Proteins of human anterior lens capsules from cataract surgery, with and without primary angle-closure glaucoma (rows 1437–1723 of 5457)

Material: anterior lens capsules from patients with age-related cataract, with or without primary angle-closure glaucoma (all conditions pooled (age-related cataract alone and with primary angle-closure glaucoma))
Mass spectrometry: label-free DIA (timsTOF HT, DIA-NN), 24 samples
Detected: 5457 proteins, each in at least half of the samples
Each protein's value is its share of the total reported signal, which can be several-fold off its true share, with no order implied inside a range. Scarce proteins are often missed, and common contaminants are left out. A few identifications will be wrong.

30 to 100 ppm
AARS1 – Alanine--tRNA ligase, cytoplasmic
ACAT2 – Acetyl-CoA acetyltransferase, cytosolic
ACOX1 – Peroxisomal acyl-coenzyme A oxidase 1
ADD2 – Beta-adducin
ADK – Adenosine kinase
AGL – Glycogen debranching enzyme
AIMP2 – Aminoacyl tRNA synthase complex-interacting multifunctional protein 2
ALDH16A1 – Aldehyde dehydrogenase family 16 member A1
ANP32E – Acidic leucine-rich nuclear phosphoprotein 32 family member E
APOA4 – Apolipoprotein A-IV
APOC1 – Apolipoprotein C-I
ARCN1 – Coatomer subunit delta
ARFGAP2 – ADP-ribosylation factor GTPase-activating protein 2
ARHGAP1 – Rho GTPase-activating protein 1
ARMCX2 – Armadillo repeat-containing X-linked protein 2
ARPC1A – Actin-related protein 2/3 complex subunit 1A
ARPC1B – Actin-related protein 2/3 complex subunit 1B
ARVCF – Splicing regulator ARVCF
ASL – Argininosuccinate lyase
ATAD1 – Outer mitochondrial transmembrane helix translocase
ATP2B2 – Plasma membrane calcium-transporting ATPase 2
ATP2C1 – Calcium-transporting ATPase type 2C member 1
BTF3L4 – Transcription factor BTF3 homolog 4
C1QA – Complement C1q subcomponent subunit A
C1QB – Complement C1q subcomponent subunit B
C1QC – Complement C1q subcomponent subunit C
C6 – Complement component C6
CAPS – Calcyphosin
CCDC22 – Coiled-coil domain-containing protein 22
CCDC9 – Coiled-coil domain-containing protein 9
CD14 – Monocyte differentiation antigen CD14
CHID1 – Chitinase domain-containing protein 1
CISD2 – CDGSH iron-sulfur domain-containing protein 2
CLPB – Mitochondrial disaggregase
CLTB – Clathrin light chain B
CMC1 – COX assembly mitochondrial protein homolog
COA3 – Cytochrome c oxidase assembly factor 3 homolog, mitochondrial
COLGALT2 – Procollagen galactosyltransferase 2
COPS2 – COP9 signalosome complex subunit 2
CORO2B – Coronin-2B
CPD – Carboxypeptidase D
CPPED1 – Serine/threonine-protein phosphatase CPPED1
CSDE1 – Cold shock domain-containing protein E1
CSNK2A1 – Casein kinase II subunit alpha
CST3 – Cystatin-C
CTSA – Lysosomal protective protein
CTTN – Src substrate cortactin
CUL3 – Cullin-3
CUTC – Copper homeostasis protein cutC homolog
DAD1 – Dolichyl-diphosphooligosaccharide--protein glycosyltransferase subunit DAD1
DBNL – Drebrin-like protein
DCAKD – Dephospho-CoA kinase domain-containing protein
DCTN2 – Dynactin subunit 2
DCTN3 – Dynactin subunit 3
DDX21 – Nucleolar RNA helicase 2
DDX3X – ATP-dependent RNA helicase DDX3X
DDX5 – Probable ATP-dependent RNA helicase DDX5
DHX15 – ATP-dependent RNA helicase DHX15
DHX30 – ATP-dependent RNA helicase DHX30
DMD – Dystrophin
DNAJB6 – DnaJ homolog subfamily B member 6
DNM1L – Dynamin-1-like protein
DPP3 – Dipeptidyl peptidase 3
DPP7 – Dipeptidyl peptidase 2
DUT – Deoxyuridine 5'-triphosphate nucleotidohydrolase, mitochondrial
EBP – 3-beta-hydroxysteroid-Delta(8),Delta(7)-isomerase
ECHDC1 – Ethylmalonyl-CoA decarboxylase
ECPAS – Proteasome adapter and scaffold protein ECM29
EDC4 – Enhancer of mRNA-decapping protein 4
EEF1E1 – Eukaryotic translation elongation factor 1 epsilon-1
EFTUD2 – 116 kDa U5 small nuclear ribonucleoprotein component
EHBP1 – EH domain-binding protein 1
EIF3D – Eukaryotic translation initiation factor 3 subunit D
EIF3F – Eukaryotic translation initiation factor 3 subunit F
EIF3G – Eukaryotic translation initiation factor 3 subunit G
EIF3I – Eukaryotic translation initiation factor 3 subunit I
EIF4E – Eukaryotic translation initiation factor 4E
EIF4E2 – Eukaryotic translation initiation factor 4E type 2
EIF4G1 – Eukaryotic translation initiation factor 4 gamma 1
EIF5B – Eukaryotic translation initiation factor 5B
EPDR1 – Mammalian ependymin-related protein 1
ERBIN – Erbin
ERGIC1 – Endoplasmic reticulum-Golgi intermediate compartment protein 1
ERO1A – ERO1-like protein alpha
ESYT2 – Extended synaptotagmin-2
ETF1 – Eukaryotic peptide chain release factor subunit 1
EVPL – Envoplakin
F2 – Prothrombin
F3 – Tissue factor
FAAH – Fatty-acid amide hydrolase 1
FAHD1 – Oxaloacetate tautomerase FAHD1, mitochondrial
FARSB – Phenylalanine--tRNA ligase beta subunit
FIS1 – Mitochondrial fission 1 protein
FKBP9 – Peptidyl-prolyl cis-trans isomerase FKBP9
FXR1 – RNA-binding protein FXR1
GALK1 – Galactokinase
GARS1 – Glycine--tRNA ligase
GCDH – Glutaryl-CoA dehydrogenase, mitochondrial
GFUS – GDP-L-fucose synthase
GGCT – Gamma-glutamylcyclotransferase
GIT1 – ARF GTPase-activating protein GIT1
GLG1 – Golgi apparatus protein 1
GMPR – GMP reductase 1
GOLGB1 – Golgin subfamily B member 1
GPAA1 – GPI-anchor transamidase component GPAA1
GRPEL1 – GrpE protein homolog 1, mitochondrial
GSTK1 – Glutathione S-transferase kappa 1
HARS1 – Histidine--tRNA ligase, cytoplasmic
HDAC6 – Protein deacetylase HDAC6
HECTD3 – E3 ubiquitin-protein ligase HECTD3
HGS – Hepatocyte growth factor-regulated tyrosine kinase substrate
HMGCL – Hydroxymethylglutaryl-CoA lyase, mitochondrial
HNRNPA0 – Heterogeneous nuclear ribonucleoprotein A0
HNRNPUL1 – Heterogeneous nuclear ribonucleoprotein U-like protein 1
HRG – Histidine-rich glycoprotein
IARS2 – Isoleucine--tRNA ligase, mitochondrial
IDO1 – Indoleamine 2,3-dioxygenase 1
IGHV4-61/IGHV4-39/IGHV4-59/… – Immunoglobulin heavy variable 4-61
IGHV6-1 – Immunoglobulin heavy variable 6-1
IGLV3-9 – Immunoglobulin lambda variable 3-9
IPO5 – Importin-5
IPO7 – Importin-7
IVD – Isovaleryl-CoA dehydrogenase, mitochondrial
KHSRP – Far upstream element-binding protein 2
KLC1 – Kinesin light chain 1
KPNA1 – Importin subunit alpha-5
KRT7 – Keratin, type II cytoskeletal 7
KYAT3 – Kynurenine--oxoglutarate transaminase 3
LAMP2 – Lysosome-associated membrane glycoprotein 2
LAMTOR3 – Ragulator complex protein LAMTOR3
LANCL2 – LanC-like protein 2
LGALS3BP – Galectin-3-binding protein
LGSN – Lengsin
LNPK – Endoplasmic reticulum junction formation protein lunapark
LRATD2 – Protein LRATD2
LRRC59 – Leucine-rich repeat-containing protein 59
LSM2 – U6 snRNA-associated Sm-like protein LSm2
LSM4 – U6 snRNA-associated Sm-like protein LSm4
LXN – Latexin
LYPLA2 – Acyl-protein thioesterase 2
MANF – Mesencephalic astrocyte-derived neurotrophic factor
MAP1A – Microtubule-associated protein 1A
MAP1B – Microtubule-associated protein 1B
METAP2 – Methionine aminopeptidase 2
MMUT – Methylmalonyl-CoA mutase, mitochondrial
MRPL38 – Large ribosomal subunit protein mL38
MRPL43 – Large ribosomal subunit protein mL43
MRPL44 – Large ribosomal subunit protein mL44
MT-ND2 – NADH-ubiquinone oxidoreductase chain 2
MT-ND5 – NADH-ubiquinone oxidoreductase chain 5
MTX2 – Metaxin-2
MVD – Diphosphomevalonate decarboxylase
MYG1 – MYG1 exonuclease
MYO5A – Unconventional myosin-Va
MYO5C – Unconventional myosin-Vc
MYO6 – Unconventional myosin-VI
MYOF – Myoferlin
NDUFA2 – NADH dehydrogenase [ubiquinone] 1 alpha subcomplex subunit 2
NDUFA5 – NADH dehydrogenase [ubiquinone] 1 alpha subcomplex subunit 5
NDUFB6 – NADH dehydrogenase [ubiquinone] 1 beta subcomplex subunit 6
NIPSNAP3A – Protein NipSnap homolog 3A
NPLOC4 – Nuclear protein localization protein 4 homolog
NRCAM – Neuronal cell adhesion molecule
NTPCR – Cancer-related nucleoside-triphosphatase
NUDC – Nuclear migration protein nudC
NUDT3 – Diphosphoinositol polyphosphate phosphohydrolase 1
OAF – Out at first protein homolog
OAT – Ornithine aminotransferase, mitochondrial
OLFML3 – Olfactomedin-like protein 3
OXSR1 – Serine/threonine-protein kinase OSR1
PAIP1 – Polyadenylate-binding protein-interacting protein 1
PC – Pyruvate carboxylase, mitochondrial
PCCA – Propionyl-CoA carboxylase alpha chain, mitochondrial
PDCD6 – Programmed cell death protein 6
PDLIM7 – PDZ and LIM domain protein 7
PFKFB2 – 6-phosphofructo-2-kinase/fructose-2,6-bisphosphatase 2
PHYHD1 – Phytanoyl-CoA dioxygenase domain-containing protein 1
PICALM – Phosphatidylinositol-binding clathrin assembly protein
PLA2G2A – Phospholipase A2, membrane associated
PLEKHG3 – Pleckstrin homology domain-containing family G member 3
PLIN3 – Perilipin-3
PLPBP – Pyridoxal phosphate homeostasis protein
PLTP – Phospholipid transfer protein
POLR2A – DNA-directed RNA polymerase II subunit RPB1
PON1 – Serum paraoxonase/arylesterase 1
PPP1CA – Serine/threonine-protein phosphatase PP1-alpha catalytic subunit
PPP3CA – Protein phosphatase 3 catalytic subunit alpha
PPP6R3 – Serine/threonine-protein phosphatase 6 regulatory subunit 3
PPT1 – Palmitoyl-protein thioesterase 1
PRKAR2A – cAMP-dependent protein kinase type II-alpha regulatory subunit
PRKAR2B – cAMP-dependent protein kinase type II-beta regulatory subunit
PRMT5 – Protein arginine N-methyltransferase 5
PRPF19 – Pre-mRNA-processing factor 19
PRPSAP1 – Phosphoribosyl pyrophosphate synthase-associated protein 1
PRX – Periaxin
PRXL2A – Peroxiredoxin-like 2A
PSMD12 – 26S proteasome non-ATPase regulatory subunit 12
PSMD4 – 26S proteasome non-ATPase regulatory subunit 4
PSMD7 – 26S proteasome non-ATPase regulatory subunit 7
PTGES2 – Prostaglandin E synthase 2
PTGR2 – Prostaglandin reductase 2
PTMA – Prothymosin alpha
PTPN6 – Tyrosine-protein phosphatase non-receptor type 6
QARS1 – Glutamine--tRNA ligase
RALY – RNA-binding protein Raly
RBX1 – E3 ubiquitin-protein ligase RBX1
REEP6 – Receptor expression-enhancing protein 6
RER1 – Protein RER1
RNF14 – E3 ubiquitin-protein ligase RNF14
RPA2 – Replication protein A 32 kDa subunit
RPE – Ribulose-phosphate 3-epimerase
RPL38 – Large ribosomal subunit protein eL38
RPS29 – Small ribosomal subunit protein uS14
RRAGC – Ras-related GTP-binding protein C
RTCB – RNA-splicing ligase RtcB homolog
S100A9 – Protein S100-A9
SAFB – Scaffold attachment factor B1
SARS1 – Serine--tRNA ligase, cytoplasmic
SCCPDH – Saccharopine dehydrogenase-like oxidoreductase
SCRIB – Protein scribble homolog
SEC11A – Signal peptidase complex catalytic subunit SEC11A
SEC13 – Protein SEC13 homolog
SEC61A1 – Protein transport protein Sec61 subunit alpha isoform 1
SEPTIN8 – Septin-8
SERBP1 – SERPINE1 mRNA-binding protein 1
SF3A1 – Splicing factor 3A subunit 1
SF3A3 – Splicing factor 3A subunit 3
SF3B1 – Splicing factor 3B subunit 1
SH3BGRL – Adapter SH3BGRL
SHTN1 – Shootin-1
SLC12A4 – Solute carrier family 12 member 4
SLC16A3 – Monocarboxylate transporter 4
SLC1A4 – Neutral amino acid transporter A
SLC20A2 – Sodium-dependent phosphate transporter 2
SLC25A20 – Mitochondrial carnitine/acylcarnitine carrier protein
SLC35D1 – Nucleotide sugar transporter SLC35D1
SLC44A2 – Choline transporter-like protein 2
SLIRP – SRA stem-loop-interacting RNA-binding protein, mitochondrial
SLK – STE20-like serine/threonine-protein kinase
SMS – Spermine synthase
SNRPA – U1 small nuclear ribonucleoprotein A
SNRPF – Small nuclear ribonucleoprotein F
SNU13 – NHP2-like protein 1
SNX12 – Sorting nexin-12
SORBS3 – Vinexin
SORT1 – Sortilin
SRC – Proto-oncogene tyrosine-protein kinase Src
SRP68 – Signal recognition particle subunit SRP68
STEAP3 – Metalloreductase STEAP3
STRBP – Spermatid perinuclear RNA-binding protein
SUCLA2 – Succinate--CoA ligase [ADP-forming] subunit beta, mitochondrial
SUPT16H – FACT complex subunit SPT16
SUPT6H – Transcription elongation factor SPT6
SWAP70 – Switch-associated protein 70
SYNE1 – Nesprin-1
TATDN1 – Deoxyribonuclease TATDN1
TBC1D15 – TBC1 domain family member 15
TGM2 – Protein-glutamine gamma-glutamyltransferase 2
THY1 – Thy-1 membrane glycoprotein
TIA1 – Cytotoxic granule associated RNA binding protein TIA1
TIPRL – TIP41-like protein
TJP1 – Tight junction protein 1
TM7SF2 – Delta(14)-sterol reductase TM7SF2
TMEM167A – Protein kish-A
TMTC3 – Protein O-mannosyl-transferase TMTC3
TOR1AIP1 – Torsin-1A-interacting protein 1
TPD52L1 – Tumor protein D53
TPD52L2 – Tumor protein D54
TSFM – Elongation factor Ts, mitochondrial
TWF1 – Twinfilin-1
U2AF1 – Splicing factor U2AF 35 kDa subunit
U2AF2 – Splicing factor U2AF 65 kDa subunit
UBA5 – Ubiquitin-like modifier-activating enzyme 5
UBA6 – Ubiquitin-like modifier-activating enzyme 6
UBE2O – (E3-independent) E2 ubiquitin-conjugating enzyme
UBE2Z – Ubiquitin-conjugating enzyme E2 Z
UBR4 – E3 ubiquitin-protein ligase UBR4
UCHL3 – Ubiquitin carboxyl-terminal hydrolase isozyme L3
UFL1 – E3 UFM1-protein ligase 1
USP9X – Ubiquitin carboxyl-terminal hydrolase 9X
VAMP3 – Vesicle-associated membrane protein 3
VARS1 – Valine--tRNA ligase
VWA5A – von Willebrand factor A domain-containing protein 5A
WARS1 – Tryptophan--tRNA ligase, cytoplasmic
WDR77 – Methylosome protein WDR77
XPNPEP1 – Xaa-Pro aminopeptidase 1
ZFPL1 – Zinc finger protein-like 1